Title: fem-2 Protein phosphatase fem-2 in Caenorhabditis elegans [P49594]

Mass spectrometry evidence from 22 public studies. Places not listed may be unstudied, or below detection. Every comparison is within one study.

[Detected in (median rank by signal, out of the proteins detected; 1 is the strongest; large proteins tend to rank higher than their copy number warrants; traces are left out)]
- embryo	no. 910 of 1900 (1 study)
- gravid adult	no. 1400 of 3400 (1 study)
- whole organism	no. 1700 of 4500 (5 studies, 1500 to 1900)
- whole animal	no. 2200 of 5000 (3 studies, 1800 to 2500)
- whole body	no. 2800 of 5100 (7 studies, 720 to 2800)
- young adult	no. 2800 of 5200 (2 studies, 2300 to 3300)
- L4 larva	no. 3300 of 6000 (1 study)

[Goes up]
- insoluble fraction of lysate from non-synchronized hsp-17 deletion Caenorhabditis elegans heated at 37 °C | added Sip1 vs no added chaperone | 4.6× (n=4)
- whole adult C. elegans worms | day 15 vs day 1 of adulthood, wild type | 1.6× (n=4)

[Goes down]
- insoluble protein aggregates from Caenorhabditis elegans | day 6 vs day 0, wild type | 1.9× (n=3)

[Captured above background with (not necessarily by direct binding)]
- antiserum co-immunoprecipitations from lysate of mixed-stage Caenorhabditis elegans worms | Sip1 pull-down vs pre-immune serum control, at 37 °C | 4.3× (n=3)
- antiserum co-immunoprecipitations from lysate of mixed-stage Caenorhabditis elegans worms | Hsp16.2 pull-down vs pre-immune serum control, at 37 °C | 3.9× (n=3)